Title: Small molecules identified in spent medium of Caenorhabditis elegans liquid cultures

Caenorhabditis elegans were grown in shaking liquid S-complete medium with Escherichia coli OP50 as food. After the worms were removed, the spent medium was collected to capture the exo-metabolome, meaning compounds excreted or released into the culture. Wild-type worms were pooled with glo-1 null mutants, which lack intestinal lysosome-related organelles, and with cest-33 carboxylesterase mutants. Names come from library matching of fragment spectra, which covers only a small part of the metabolome.

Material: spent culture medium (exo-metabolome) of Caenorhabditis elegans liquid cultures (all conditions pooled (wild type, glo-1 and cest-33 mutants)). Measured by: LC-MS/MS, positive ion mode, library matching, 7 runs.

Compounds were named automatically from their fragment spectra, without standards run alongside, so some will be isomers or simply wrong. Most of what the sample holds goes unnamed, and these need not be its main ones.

- cyclo(Tyr-Pro) [seen in 4 of 7 runs]
- N8-Acetylspermidine [seen in 4 of 7 runs]
- N,N'-Diacetylcadaverine [seen in 3 of 7 runs]
- N,N'-Diacetylputrescine [seen in 3 of 7 runs]
- Indole-3-acetaldehyde [seen in 2 of 7 runs]
- Indole-3-carboxylic acid [seen in 2 of 7 runs]
- Lumichrome [seen in 2 of 7 runs]
- N1-Acetylspermidine [seen in 2 of 7 runs]
- N6-Threonylcarbamoyladenosine [seen in 2 of 7 runs]
- Phenylacetylcarnitine [seen in 2 of 7 runs]
- Phosphocholine [seen in 2 of 7 runs]

Acetylated polyamines stand out, including N1- and N8-acetylspermidine, N,N'-diacetylputrescine and N,N'-diacetylcadaverine, consistent with excretion of polyamines in acetylated form. Because the medium also held live bacteria, compounds such as lumichrome, a riboflavin breakdown product, and cyclo(Tyr-Pro) may be partly of bacterial origin.